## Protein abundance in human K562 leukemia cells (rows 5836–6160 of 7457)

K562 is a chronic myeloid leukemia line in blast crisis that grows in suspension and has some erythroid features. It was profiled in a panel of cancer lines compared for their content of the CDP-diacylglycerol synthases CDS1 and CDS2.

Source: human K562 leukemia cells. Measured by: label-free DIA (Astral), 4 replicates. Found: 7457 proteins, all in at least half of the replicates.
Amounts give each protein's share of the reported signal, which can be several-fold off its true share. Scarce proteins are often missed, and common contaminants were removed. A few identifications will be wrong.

5836. RAB2B – Ras-related protein Rab-2B [Q8WUD1]; 4.5 ppm
5837. KDM5B – Lysine-specific demethylase 5B [Q9UGL1]; 4.5 ppm
5838. PPP1R35 – Protein phosphatase 1 regulatory subunit 35 [Q8TAP8]; 4.5 ppm
5839. KIF18A – Kinesin-like protein KIF18A [Q8NI77]; 4.5 ppm
5840. CTNNA2 – Catenin alpha-2 [P26232]; 4.5 ppm, found in 2 of 4
5841. DTWD1 – tRNA-uridine aminocarboxypropyltransferase 1 [Q8N5C7]; 4.5 ppm
5842. NDUFAF5 – Arginine-hydroxylase NDUFAF5, mitochondrial [Q5TEU4]; 4.5 ppm
5843. MYLK3 – Myosin light chain kinase 3 [Q32MK0]; 4.5 ppm
5844. FARP2 – FERM, ARHGEF and pleckstrin domain-containing protein 2 [O94887]; 4.5 ppm
5845. LDLR – Low-density lipoprotein receptor [P01130]; 4.5 ppm
5846. CENPK – Centromere protein K [Q9BS16]; 4.5 ppm
5847. TMEM164 – Transmembrane protein 164 [Q5U3C3]; 4.5 ppm
5848. PIAS2 – E3 SUMO-protein ligase PIAS2 [O75928]; 4.5 ppm
5849. TAX1BP3 – Tax1-binding protein 3 [O14907]; 4.5 ppm
5850. TARS3 – Threonine--tRNA ligase 2, cytoplasmic [A2RTX5]; 4.5 ppm
5851. DYNC2I2 – Cytoplasmic dynein 2 intermediate chain 2 [Q96EX3]; 4.5 ppm
5852. CMTM3 – CKLF-like MARVEL transmembrane domain-containing protein 3 [Q96MX0]; 4.5 ppm
5853. ASB6 – Ankyrin repeat and SOCS box protein 6 [Q9NWX5]; 4.5 ppm
5854. AHCYL2 – Adenosylhomocysteinase 3 [Q96HN2]; 4.5 ppm
5855. AP5M1 – AP-5 complex subunit mu-1 [Q9H0R1]; 4.5 ppm
5856. TRPM7 – Transient receptor potential cation channel subfamily M member 7 [Q96QT4]; 4.5 ppm
5857. EPN2 – Epsin-2 [O95208]; 4.5 ppm
5858. GCFC2 – Intron Large complex component GCFC2 [P16383]; 4.5 ppm
5859. DROSHA – Ribonuclease 3 [Q9NRR4]; 4.4 ppm
5860. ZNF146 – Zinc finger protein OZF [Q15072]; 4.4 ppm
5861. AGO1 – Protein argonaute-1 [Q9UL18]; 4.4 ppm
5862. MICAL3 – [F-actin]-monooxygenase MICAL3 [Q7RTP6]; 4.4 ppm
5863. PEX12 – Peroxisome assembly protein 12 [O00623]; 4.4 ppm, found in 3 of 4
5864. CERS6 – Ceramide synthase 6 [Q6ZMG9]; 4.4 ppm
5865. FBXL19 – F-box/LRR-repeat protein 19 [Q6PCT2]; 4.4 ppm
5866. ATAD5 – ATPase family AAA domain-containing protein 5 [Q96QE3]; 4.4 ppm
5867. VMA21 – Vacuolar ATPase assembly integral membrane protein VMA21 [Q3ZAQ7]; 4.4 ppm, found in 3 of 4
5868. LEF1 – Lymphoid enhancer-binding factor 1 [Q9UJU2]; 4.4 ppm
5869. NTAQ1 – Protein N-terminal glutamine amidohydrolase [Q96HA8]; 4.4 ppm, found in 3 of 4
5870. UBN1 – Ubinuclein-1 [Q9NPG3]; 4.4 ppm
5871. REXO1 – RNA exonuclease 1 homolog [Q8N1G1]; 4.4 ppm
5872. N4BP2 – NEDD4-binding protein 2 [Q86UW6]; 4.4 ppm
5873. MARCHF7 – E3 ubiquitin-protein ligase MARCHF7 [Q9H992]; 4.4 ppm
5874. PSEN1 – Presenilin-1 [P49768]; 4.4 ppm
5875. UBXN10 – UBX domain-containing protein 10 [Q96LJ8]; 4.4 ppm
5876. CEP290 – Centrosomal protein of 290 kDa [O15078]; 4.4 ppm
5877. YY2 – Transcription factor YY2 [O15391]; 4.4 ppm
5878. SPG11 – Spatacsin [Q96JI7]; 4.4 ppm
5879. RNF169 – E3 ubiquitin-protein ligase RNF169 [Q8NCN4]; 4.4 ppm
5880. PIK3CD – Phosphatidylinositol 4,5-bisphosphate 3-kinase catalytic subunit delta isoform [O00329]; 4.4 ppm
5881. STK25 – Serine/threonine-protein kinase 25 [O00506]; 4.4 ppm
5882. COMMD6 – COMM domain-containing protein 6 [Q7Z4G1]; 4.4 ppm
5883. GIPC3 – PDZ domain-containing protein GIPC3 [Q8TF64]; 4.4 ppm, found in 2 of 4
5884. TMBIM1 – Protein lifeguard 3 [Q969X1]; 4.4 ppm
5885. STK11IP – Serine/threonine-protein kinase 11-interacting protein [Q8N1F8]; 4.4 ppm
5886. CCDC117 – Coiled-coil domain-containing protein 117 [Q8IWD4]; 4.4 ppm
5887. SARG – Specifically androgen-regulated gene protein [Q9BW04]; 4.3 ppm
5888. ZCCHC4 – rRNA N(6)-adenosine-methyltransferase ZCCHC4 [Q9H5U6]; 4.3 ppm
5889. TDG – G/T mismatch-specific thymine DNA glycosylase [Q13569]; 4.3 ppm
5890. SNX14 – Sorting nexin-14 [Q9Y5W7]; 4.3 ppm
5891. TLE1 – Transducin-like enhancer protein 1 [Q04724]; 4.3 ppm, found in 2 of 4
5892. SLC25A44 – Solute carrier family 25 member 44 [Q96H78]; 4.3 ppm
5893. GDE1 – Glycerophosphodiester phosphodiesterase 1 [Q9NZC3]; 4.3 ppm
5894. TENT2 – Poly(A) RNA polymerase GLD2 [Q6PIY7]; 4.3 ppm
5895. AP3M2 – AP-3 complex subunit mu-2 [P53677]; 4.3 ppm
5896. AGRN – Agrin [O00468]; 4.3 ppm
5897. RXRA – Retinoic acid receptor RXR-alpha [P19793]; 4.3 ppm
5898. PTPMT1 – Phosphatidylglycerophosphatase and protein-tyrosine phosphatase 1 [Q8WUK0]; 4.3 ppm
5899. KCNAB2 – Voltage-gated potassium channel subunit beta-2 [Q13303]; 4.3 ppm
5900. ANLN – Anillin [Q9NQW6]; 4.3 ppm
5901. DAPK1 – Death-associated protein kinase 1 [P53355]; 4.3 ppm
5902. ZBTB33 – Transcriptional regulator Kaiso [Q86T24]; 4.3 ppm
5903. POP5 – Ribonuclease P/MRP protein subunit POP5 [Q969H6]; 4.3 ppm
5904. PANX1 – Pannexin-1 [Q96RD7]; 4.3 ppm
5905. C9orf85 – Uncharacterized protein C9orf85 [Q96MD7]; 4.3 ppm
5906. FAM83H – Protein FAM83H [Q6ZRV2]; 4.3 ppm
5907. ATRN – Attractin [O75882]; 4.3 ppm
5908. TSR3 – 18S rRNA aminocarboxypropyltransferase [Q9UJK0]; 4.3 ppm
5909. CCDC77 – Coiled-coil domain-containing protein 77 [Q9BR77]; 4.3 ppm
5910. GIPC2 – PDZ domain-containing protein GIPC2 [Q8TF65]; 4.3 ppm, found in 3 of 4
5911. SCLT1 – Sodium channel and clathrin linker 1 [Q96NL6]; 4.3 ppm
5912. GRK3 – G protein-coupled receptor kinase 3 [P35626]; 4.3 ppm
5913. SELENOO – Protein adenylyltransferase SelO, mitochondrial [Q9BVL4]; 4.3 ppm
5914. SNRNP48 – U11/U12 small nuclear ribonucleoprotein 48 kDa protein [Q6IEG0]; 4.3 ppm
5915. WDR87 – WD repeat-containing protein 87 [Q6ZQQ6]; 4.3 ppm, found in 2 of 4
5916. SP2 – Transcription factor Sp2 [Q02086]; 4.3 ppm
5917. JAK1 – Tyrosine-protein kinase JAK1 [P23458]; 4.3 ppm
5918. EOGT – EGF domain-specific O-linked N-acetylglucosamine transferase [Q5NDL2]; 4.3 ppm
5919. ALG10/ALG10B – Dol-P-Glc:Glc(2)Man(9)GlcNAc(2)-PP-Dol alpha-1,2-glucosyltransferase [Q5BKT4]; 4.3 ppm
5920. PDE4DIP – Myomegalin [Q5VU43]; 4.2 ppm
5921. ACTL8 – Actin-like protein 8 [Q9H568]; 4.2 ppm, found in 2 of 4
5922. ASXL1 – Polycomb group protein ASXL1 [Q8IXJ9]; 4.2 ppm
5923. TBC1D22A – TBC1 domain family member 22A [Q8WUA7]; 4.2 ppm
5924. PER3 – Period circadian protein homolog 3 [P56645]; 4.2 ppm
5925. MVP – Major vault protein [Q14764]; 4.2 ppm, found in 2 of 4
5926. FKBP14 – Peptidyl-prolyl cis-trans isomerase FKBP14 [Q9NWM8]; 4.2 ppm
5927. ARHGEF40 – Rho guanine nucleotide exchange factor 40 [Q8TER5]; 4.2 ppm
5928. HTT – Huntingtin [P42858]; 4.2 ppm
5929. SLC39A11 – Zinc transporter ZIP11 [Q8N1S5]; 4.2 ppm
5930. RNF10 – E3 ubiquitin-protein ligase RNF10 [Q8N5U6]; 4.2 ppm
5931. FOSL1 – Fos-related antigen 1 [P15407]; 4.2 ppm
5932. TDRD7 – Tudor domain-containing protein 7 [Q8NHU6]; 4.2 ppm
5933. HDAC4 – Histone deacetylase 4 [P56524]; 4.2 ppm
5934. EVL – Ena/VASP-like protein [Q9UI08]; 4.2 ppm
5935. ANPEP – Aminopeptidase N [P15144]; 4.2 ppm
5936. GFI1B – Zinc finger protein Gfi-1b [Q5VTD9]; 4.2 ppm
5937. TAF3 – Transcription initiation factor TFIID subunit 3 [Q5VWG9]; 4.2 ppm
5938. KPTN – KICSTOR complex protein kaptin [Q9Y664]; 4.2 ppm
5939. PTGS1 – Prostaglandin G/H synthase 1 [P23219]; 4.2 ppm, found in 3 of 4
5940. CLEC11A – C-type lectin domain family 11 member A [Q9Y240]; 4.1 ppm
5941. MAPKAP1 – Target of rapamycin complex 2 subunit MAPKAP1 [Q9BPZ7]; 4.1 ppm, found in 3 of 4
5942. SLC30A6 – Zinc transporter 6 [Q6NXT4]; 4.1 ppm
5943. DOK1 – Docking protein 1 [Q99704]; 4.1 ppm
5944. PHF19 – PHD finger protein 19 [Q5T6S3]; 4.1 ppm, found in 2 of 4
5945. WWOX – WW domain-containing oxidoreductase [Q9NZC7]; 4.1 ppm, found in 3 of 4
5946. LRRC14 – Leucine-rich repeat-containing protein 14 [Q15048]; 4.1 ppm
5947. PHF2 – Lysine-specific demethylase PHF2 [O75151]; 4.1 ppm
5948. RIPOR1 – Rho family-interacting cell polarization regulator 1 [Q6ZS17]; 4.1 ppm
5949. FMNL3 – Formin-like protein 3 [Q8IVF7]; 4.1 ppm
5950. WDR41 – WD repeat-containing protein 41 [Q9HAD4]; 4.1 ppm
5951. RAB11FIP5 – Rab11 family-interacting protein 5 [Q9BXF6]; 4.1 ppm
5952. DHDDS – Dehydrodolichyl diphosphate synthase complex subunit DHDDS [Q86SQ9]; 4.1 ppm
5953. MRFAP1 – MORF4 family-associated protein 1 [Q9Y605]; 4.1 ppm
5954. ACTBL2 – Beta-actin-like protein 2 [Q562R1]; 4.1 ppm
5955. CNTRL – Centriolin [Q7Z7A1]; 4.1 ppm
5956. MMADHC – Cobalamin trafficking protein CblD [Q9H3L0]; 4.1 ppm
5957. EME1 – Structure-specific endonuclease subunit EME1 [Q96AY2]; 4.1 ppm
5958. ECM1 – Extracellular matrix protein 1 [Q16610]; 4.1 ppm
5959. ABCC5 – ATP-binding cassette sub-family C member 5 [O15440]; 4.1 ppm
5960. E4F1 – Transcription factor E4F1 [Q66K89]; 4.1 ppm
5961. PTPRS – Receptor-type tyrosine-protein phosphatase S [Q13332]; 4.1 ppm
5962. MTMR3 – Phosphatidylinositol-3,5-bisphosphate 3-phosphatase MTMR3 [Q13615]; 4.1 ppm
5963. RCAN1 – Calcipressin-1 [P53805]; 4.1 ppm, found in 3 of 4
5964. NFYC – Nuclear transcription factor Y subunit gamma [Q13952]; 4.1 ppm
5965. PDE6D – Retinal rod rhodopsin-sensitive cGMP 3',5'-cyclic phosphodiesterase subunit delta [O43924]; 4.1 ppm
5966. CEMIP2 – Cell surface hyaluronidase CEMIP2 [Q9UHN6]; 4 ppm
5967. GDPGP1 – GDP-D-glucose phosphorylase 1 [Q6ZNW5]; 4 ppm
5968. METTL21A – Protein N-lysine methyltransferase METTL21A [Q8WXB1]; 4 ppm
5969. HSD3B7 – 3 beta-hydroxysteroid dehydrogenase type 7 [Q9H2F3]; 4 ppm, found in 3 of 4
5970. SLC67A1 – Solute carrier family 67 member A1 [Q96BI1]; 4 ppm
5971. WASHC2A – WASH complex subunit 2A [Q641Q2]; 4 ppm
5972. LZTR1 – Leucine-zipper-like transcriptional regulator 1 [Q8N653]; 4 ppm
5973. PAGR1 – PAXIP1-associated glutamate-rich protein 1 [Q9BTK6]; 4 ppm
5974. PPP1R3D – Protein phosphatase 1 regulatory subunit 3D [O95685]; 4 ppm
5975. AP4S1 – AP-4 complex subunit sigma-1 [Q9Y587]; 4 ppm, found in 3 of 4
5976. NPL – N-acetylneuraminate lyase [Q9BXD5]; 4 ppm
5977. IBTK – Inhibitor of Bruton tyrosine kinase [Q9P2D0]; 4 ppm
5978. TOR3A – Torsin-3A [Q9H497]; 4 ppm
5979. APOBEC3F – DNA dC->dU-editing enzyme APOBEC-3F [Q8IUX4]; 4 ppm
5980. NAA16 – N-alpha-acetyltransferase 16, NatA auxiliary subunit [Q6N069]; 4 ppm
5981. MICAL1 – [F-actin]-monooxygenase MICAL1 [Q8TDZ2]; 4 ppm
5982. KLHDC3 – Kelch domain-containing protein 3 [Q9BQ90]; 4 ppm
5983. GOLM2 – Protein GOLM2 [Q6P4E1]; 4 ppm
5984. PCGF1 – Polycomb group RING finger protein 1 [Q9BSM1]; 4 ppm
5985. OBI1 – ORC ubiquitin ligase 1 [Q5W0B1]; 4 ppm
5986. DDHD2 – Triacylglycerol hydrolase DDHD2 [O94830]; 4 ppm
5987. XPA – DNA repair protein complementing XP-A cells [P23025]; 3.9 ppm
5988. ATF2 – Cyclic AMP-dependent transcription factor ATF-2 [P15336]; 3.9 ppm
5989. LIMK2 – LIM domain kinase 2 [P53671]; 3.9 ppm
5990. CCM2 – Cerebral cavernous malformations 2 protein [Q9BSQ5]; 3.9 ppm
5991. PPP1R16A – Protein phosphatase 1 regulatory subunit 16A [Q96I34]; 3.9 ppm
5992. GXYLT1 – Glucoside xylosyltransferase 1 [Q4G148]; 3.9 ppm
5993. AKAP10 – A-kinase anchor protein 10, mitochondrial [O43572]; 3.9 ppm
5994. FGFR1OP2 – FGFR1 oncogene partner 2 [Q9NVK5]; 3.9 ppm
5995. IGSF8 – Immunoglobulin superfamily member 8 [Q969P0]; 3.9 ppm
5996. KANSL2 – KAT8 regulatory NSL complex subunit 2 [Q9H9L4]; 3.9 ppm
5997. NPRL3 – GATOR1 complex protein NPRL3 [Q12980]; 3.9 ppm
5998. MRTFA – Myocardin-related transcription factor A [Q969V6]; 3.9 ppm
5999. LDAF1 – Lipid droplet assembly factor 1 [Q96B96]; 3.9 ppm, found in 3 of 4
6000. RASSF7 – Ras association domain-containing protein 7 [Q02833]; 3.9 ppm
6001. KCTD20 – BTB/POZ domain-containing protein KCTD20 [Q7Z5Y7]; 3.9 ppm
6002. KBTBD4 – Kelch repeat and BTB domain-containing protein 4 [Q9NVX7]; 3.9 ppm
6003. GLCE – D-glucuronyl C5-epimerase [O94923]; 3.9 ppm
6004. JUN – Transcription factor Jun [P05412]; 3.9 ppm
6005. GLMP – Glycosylated lysosomal membrane protein [Q8WWB7]; 3.9 ppm
6006. NKAPD1 – Uncharacterized protein NKAPD1 [Q6ZUT1]; 3.9 ppm
6007. APH1A – Gamma-secretase subunit APH-1A [Q96BI3]; 3.9 ppm
6008. CUL7 – Cullin-7 [Q14999]; 3.9 ppm
6009. EXO1 – Exonuclease 1 [Q9UQ84]; 3.9 ppm
6010. KIAA1191 – Putative monooxygenase p33MONOX [Q96A73]; 3.9 ppm, found in 3 of 4
6011. KIF1C – Kinesin-like protein KIF1C [O43896]; 3.9 ppm
6012. FNBP1L – Formin-binding protein 1-like [Q5T0N5]; 3.9 ppm
6013. PRKAR1B – cAMP-dependent protein kinase type I-beta regulatory subunit [P31321]; 3.9 ppm
6014. RALGAPA1 – Ral GTPase-activating protein subunit alpha-1 [Q6GYQ0]; 3.9 ppm
6015. BCAS3 – BCAS3 microtubule associated cell migration factor [Q9H6U6]; 3.9 ppm
6016. CMTR2 – Cap-specific mRNA (nucleoside-2'-O-)-methyltransferase 2 [Q8IYT2]; 3.9 ppm
6017. NFIA – Nuclear factor 1 A-type [Q12857]; 3.9 ppm
6018. ARFGEF3 – Brefeldin A-inhibited guanine nucleotide-exchange protein 3 [Q5TH69]; 3.9 ppm, found in 2 of 4
6019. FAAP100 – Fanconi anemia core complex-associated protein 100 [Q0VG06]; 3.9 ppm
6020. VEZT – Vezatin [Q9HBM0]; 3.9 ppm
6021. FAM8A1 – Protein FAM8A1 [Q9UBU6]; 3.9 ppm
6022. PIM1/PIM3 – Serine/threonine-protein kinase pim-1 [P11309]; 3.8 ppm
6023. ATP23 – Mitochondrial inner membrane protease ATP23 homolog [Q9Y6H3]; 3.8 ppm
6024. KLC3 – Kinesin light chain 3 [Q6P597]; 3.8 ppm
6025. CASP10 – Caspase-10 [Q92851]; 3.8 ppm
6026. ACOX3 – Peroxisomal acyl-coenzyme A oxidase 3 [O15254]; 3.8 ppm
6027. ARSA – Arylsulfatase A [P15289]; 3.8 ppm
6028. AMMECR1L – AMMECR1-like protein [Q6DCA0]; 3.8 ppm
6029. STIL – SCL-interrupting locus protein [Q15468]; 3.8 ppm
6030. CASKIN2 – Caskin-2 [Q8WXE0]; 3.8 ppm
6031. ACVR1 – Activin receptor type-1 [Q04771]; 3.8 ppm
6032. PMS1 – PMS1 protein homolog 1 [P54277]; 3.8 ppm
6033. SNAPC3 – snRNA-activating protein complex subunit 3 [Q92966]; 3.8 ppm, found in 3 of 4
6034. HERPUD1 – Homocysteine-responsive endoplasmic reticulum-resident ubiquitin-like domain member 1 protein [Q15011]; 3.8 ppm
6035. TBC1D2 – TBC1 domain family member 2A [Q9BYX2]; 3.8 ppm, found in 3 of 4
6036. PTPRJ – Receptor-type tyrosine-protein phosphatase eta [Q12913]; 3.8 ppm
6037. IKZF4 – Zinc finger protein Eos [Q9H2S9]; 3.8 ppm
6038. RCN3 – Reticulocalbin-3 [Q96D15]; 3.8 ppm
6039. PICK1 – PRKCA-binding protein [Q9NRD5]; 3.8 ppm
6040. METTL18 – Histidine protein methyltransferase 1 homolog [O95568]; 3.8 ppm
6041. SNX30 – Sorting nexin-30 [Q5VWJ9]; 3.8 ppm
6042. SAP30L – Histone deacetylase complex subunit SAP30L [Q9HAJ7]; 3.8 ppm, found in 3 of 4
6043. KIFC3 – Kinesin-like protein KIFC3 [Q9BVG8]; 3.8 ppm
6044. DYM – Dymeclin [Q7RTS9]; 3.8 ppm
6045. TAF9B – Transcription initiation factor TFIID subunit 9B [Q9HBM6]; 3.8 ppm, found in 3 of 4
6046. HELB – DNA helicase B [Q8NG08]; 3.8 ppm
6047. ICAM5 – Intercellular adhesion molecule 5 [Q9UMF0]; 3.8 ppm
6048. MAGED1 – Melanoma-associated antigen D1 [Q9Y5V3]; 3.8 ppm
6049. SRF – Serum response factor [P11831]; 3.8 ppm, found in 2 of 4
6050. CENPT – Centromere protein T [Q96BT3]; 3.8 ppm
6051. PAN3 – PAN2-PAN3 deadenylation complex subunit PAN3 [Q58A45]; 3.8 ppm
6052. FBXO42 – F-box only protein 42 [Q6P3S6]; 3.8 ppm
6053. GALNT6 – Polypeptide N-acetylgalactosaminyltransferase 6 [Q8NCL4]; 3.8 ppm
6054. ATF6B – Cyclic AMP-dependent transcription factor ATF-6 beta [Q99941]; 3.8 ppm
6055. SNX4 – Sorting nexin-4 [O95219]; 3.7 ppm
6056. DXO – Decapping and exoribonuclease protein [O77932]; 3.7 ppm, found in 3 of 4
6057. CNOT6 – CCR4-NOT transcription complex subunit 6 [Q9ULM6]; 3.7 ppm
6058. PKP4 – Plakophilin-4 [Q99569]; 3.7 ppm
6059. TICRR – Treslin [Q7Z2Z1]; 3.7 ppm, found in 2 of 4
6060. NCR3LG1 – Natural cytotoxicity triggering receptor 3 ligand 1 [Q68D85]; 3.7 ppm
6061. CSNK1E – Casein kinase I isoform epsilon [P49674]; 3.7 ppm
6062. SORBS3 – Vinexin [O60504]; 3.7 ppm
6063. NGRN – Neugrin [Q9NPE2]; 3.7 ppm
6064. MID1IP1 – Mid1-interacting protein 1 [Q9NPA3]; 3.7 ppm
6065. PLA2G15 – Lysosomal phospholipase A and acyltransferase [Q8NCC3]; 3.7 ppm, found in 3 of 4
6066. ABI2 – Abl interactor 2 [Q9NYB9]; 3.7 ppm
6067. ANKRD40 – Ankyrin repeat domain-containing protein 40 [Q6AI12]; 3.7 ppm
6068. CLGN – Calmegin [O14967]; 3.7 ppm
6069. CCDC167 – Coiled-coil domain-containing protein 167 [Q9P0B6]; 3.7 ppm, found in 2 of 4
6070. SAC3D1 – SAC3 domain-containing protein 1 [A6NKF1]; 3.7 ppm
6071. TRAPPC2/TRAPPC2B – Trafficking protein particle complex subunit 2 [P0DI81]; 3.7 ppm
6072. RABGAP1L – Rab GTPase-activating protein 1-like [Q5R372]; 3.7 ppm
6073. MLX – Max-like protein X [Q9UH92]; 3.7 ppm
6074. SHKBP1 – SH3KBP1-binding protein 1 [Q8TBC3]; 3.7 ppm
6075. NADK – NAD kinase [O95544]; 3.7 ppm
6076. ISY1 – Pre-mRNA-splicing factor ISY1 homolog [Q9ULR0]; 3.7 ppm
6077. DCP1B – mRNA-decapping enzyme 1B [Q8IZD4]; 3.7 ppm
6078. ACTA1/ACTG2/ACTA2 – Actin, alpha skeletal muscle [P68133]; 3.7 ppm, found in 3 of 4
6079. RBL1 – Retinoblastoma-like protein 1 [P28749]; 3.7 ppm
6080. STIM2 – Stromal interaction molecule 2 [Q9P246]; 3.7 ppm
6081. RHOBTB3 – Rho-related BTB domain-containing protein 3 [O94955]; 3.7 ppm
6082. WIPI1 – WD repeat domain phosphoinositide-interacting protein 1 [Q5MNZ9]; 3.7 ppm, found in 3 of 4
6083. PTAR1 – Protein prenyltransferase alpha subunit repeat-containing protein 1 [Q7Z6K3]; 3.7 ppm
6084. TFDP1 – Transcription factor Dp-1 [Q14186]; 3.7 ppm
6085. GALNS – N-acetylgalactosamine-6-sulfatase [P34059]; 3.7 ppm
6086. RWDD2B – RWD domain-containing protein 2B [P57060]; 3.7 ppm, found in 3 of 4
6087. BEND3 – BEN domain-containing protein 3 [Q5T5X7]; 3.7 ppm
6088. MELK – Maternal embryonic leucine zipper kinase [Q14680]; 3.7 ppm
6089. AMBRA1 – Activating molecule in BECN1-regulated autophagy protein 1 [Q9C0C7]; 3.7 ppm
6090. LIN54 – Protein lin-54 homolog [Q6MZP7]; 3.7 ppm
6091. MED7 – Mediator of RNA polymerase II transcription subunit 7 [O43513]; 3.7 ppm
6092. C4A/C4B – Complement C4-A [P0C0L4]; 3.7 ppm, found in 3 of 4
6093. IQCB1 – IQ calmodulin-binding motif-containing protein 1 [Q15051]; 3.7 ppm
6094. FAM107B – Protein FAM107B [Q9H098]; 3.7 ppm, found in 3 of 4
6095. INPP5A – Inositol polyphosphate-5-phosphatase A [Q14642]; 3.6 ppm
6096. METAP1D – Methionine aminopeptidase 1D, mitochondrial [Q6UB28]; 3.6 ppm
6097. TANGO2 – Transport and Golgi organization protein 2 homolog [Q6ICL3]; 3.6 ppm
6098. DTL – Denticleless protein homolog [Q9NZJ0]; 3.6 ppm
6099. PIGX – GPI alpha-1,4-mannosyltransferase I, stabilizing subunit [Q8TBF5]; 3.6 ppm, found in 3 of 4
6100. ARFRP1 – ADP-ribosylation factor-related protein 1 [Q13795]; 3.6 ppm
6101. ACSF2 – Medium-chain acyl-CoA ligase ACSF2, mitochondrial [Q96CM8]; 3.6 ppm
6102. BNIP3L – BCL2/adenovirus E1B 19 kDa protein-interacting protein 3-like [O60238]; 3.6 ppm
6103. FUT8 – Alpha-(1,6)-fucosyltransferase [Q9BYC5]; 3.6 ppm
6104. MTRFR – Mitochondrial translation release factor in rescue [Q9H3J6]; 3.6 ppm, found in 3 of 4
6105. FBXO9 – F-box only protein 9 [Q9UK97]; 3.6 ppm
6106. WHR1 – Winged helix repair factor 1 [P49842]; 3.6 ppm
6107. CFAP418 – Cilia- and flagella-associated protein 418 [Q96NL8]; 3.6 ppm, found in 2 of 4
6108. LARP1B – La-related protein 1B [Q659C4]; 3.6 ppm
6109. GZF1 – GDNF-inducible zinc finger protein 1 [Q9H116]; 3.6 ppm
6110. HAUS2 – HAUS augmin-like complex subunit 2 [Q9NVX0]; 3.6 ppm
6111. TMEM126B – Complex I assembly factor TMEM126B, mitochondrial [Q8IUX1]; 3.6 ppm, found in 3 of 4
6112. TBC1D2B – TBC1 domain family member 2B [Q9UPU7]; 3.6 ppm
6113. FBXO4 – F-box only protein 4 [Q9UKT5]; 3.6 ppm
6114. PLEKHG4 – Puratrophin-1 [Q58EX7]; 3.6 ppm
6115. TPK1 – Thiamine pyrophosphokinase 1 [Q9H3S4]; 3.6 ppm
6116. TCIRG1 – V-type proton ATPase 116 kDa subunit a 3 [Q13488]; 3.6 ppm
6117. INIP – SOSS complex subunit C [Q9NRY2]; 3.6 ppm, found in 3 of 4
6118. PRR12 – Proline-rich protein 12 [Q9ULL5]; 3.6 ppm
6119. ELMO2 – Engulfment and cell motility protein 2 [Q96JJ3]; 3.6 ppm
6120. CEP192 – Centrosomal protein of 192 kDa [Q8TEP8]; 3.6 ppm
6121. ASXL2 – Putative Polycomb group protein ASXL2 [Q76L83]; 3.6 ppm
6122. FKBP7 – Peptidyl-prolyl cis-trans isomerase FKBP7 [Q9Y680]; 3.6 ppm
6123. RNF31 – E3 ubiquitin-protein ligase RNF31 [Q96EP0]; 3.6 ppm
6124. PECR – Peroxisomal trans-2-enoyl-CoA reductase [Q9BY49]; 3.6 ppm, found in 3 of 4
6125. TAB3 – TGF-beta-activated kinase 1 and MAP3K7-binding protein 3 [Q8N5C8]; 3.6 ppm
6126. TRIB3 – Tribbles homolog 3 [Q96RU7]; 3.5 ppm
6127. PLEKHA2 – Pleckstrin homology domain-containing family A member 2 [Q9HB19]; 3.5 ppm
6128. HEPH – Hephaestin [Q9BQS7]; 3.5 ppm
6129. ARRDC1 – Arrestin domain-containing protein 1 [Q8N5I2]; 3.5 ppm
6130. TMEM35B – Transmembrane protein 35B [Q8NCS4]; 3.5 ppm
6131. PLEKHM2 – Pleckstrin homology domain-containing family M member 2 [Q8IWE5]; 3.5 ppm
6132. FAM111A – Serine protease FAM111A [Q96PZ2]; 3.5 ppm, found in 3 of 4
6133. MOB3B – MOB kinase activator 3B [Q86TA1]; 3.5 ppm
6134. KDM6A – Lysine-specific demethylase 6A [O15550]; 3.5 ppm
6135. LSM11 – U7 snRNA-associated Sm-like protein LSm11 [P83369]; 3.5 ppm
6136. IMPACT – Protein IMPACT [Q9P2X3]; 3.5 ppm
6137. CCDC61 – Centrosomal protein CCDC61 [Q9Y6R9]; 3.5 ppm
6138. ARHGAP21 – Rho GTPase-activating protein 21 [Q5T5U3]; 3.5 ppm
6139. MINK1 – Misshapen-like kinase 1 [Q8N4C8]; 3.5 ppm
6140. TNRC6B – Trinucleotide repeat-containing gene 6B protein [Q9UPQ9]; 3.5 ppm
6141. KDM5A – Lysine-specific demethylase 5A [P29375]; 3.5 ppm
6142. RAD54L2 – Helicase ARIP4 [Q9Y4B4]; 3.5 ppm
6143. IMPA2 – Inositol monophosphatase 2 [O14732]; 3.5 ppm
6144. BABAM1 – BRISC and BRCA1-A complex member 1 [Q9NWV8]; 3.5 ppm
6145. TMEM87B – Transmembrane protein 87B [Q96K49]; 3.5 ppm
6146. GRIP1 – Glutamate receptor-interacting protein 1 [Q9Y3R0]; 3.5 ppm, found in 3 of 4
6147. JADE3 – Protein Jade-3 [Q92613]; 3.5 ppm
6148. NUS1 – Dehydrodolichyl diphosphate synthase complex subunit NUS1 [Q96E22]; 3.5 ppm
6149. NIPAL3 – NIPA-like protein 3 [Q6P499]; 3.5 ppm, found in 3 of 4
6150. PTPN6 – Tyrosine-protein phosphatase non-receptor type 6 [P29350]; 3.5 ppm
6151. RBCK1 – RanBP-type and C3HC4-type zinc finger-containing protein 1 [Q9BYM8]; 3.5 ppm
6152. ACYP2 – Acylphosphatase-2 [P14621]; 3.5 ppm, found in 3 of 4
6153. COQ8B – Atypical kinase COQ8B, mitochondrial [Q96D53]; 3.5 ppm
6154. POT1 – Protection of telomeres protein 1 [Q9NUX5]; 3.5 ppm
6155. ABL2 – Tyrosine-protein kinase ABL2 [P42684]; 3.4 ppm
6156. GPCPD1 – Glycerophosphocholine phosphodiesterase GPCPD1 [Q9NPB8]; 3.4 ppm
6157. CAAP1 – Caspase activity and apoptosis inhibitor 1 [Q9H8G2]; 3.4 ppm
6158. OSGEPL1 – tRNA N6-adenosine threonylcarbamoyltransferase, mitochondrial [Q9H4B0]; 3.4 ppm
6159. KDM4A – Lysine-specific demethylase 4A [O75164]; 3.4 ppm
6160. INPP5F – Phosphatidylinositide phosphatase SAC2 [Q9Y2H2]; 3.4 ppm, found in 3 of 4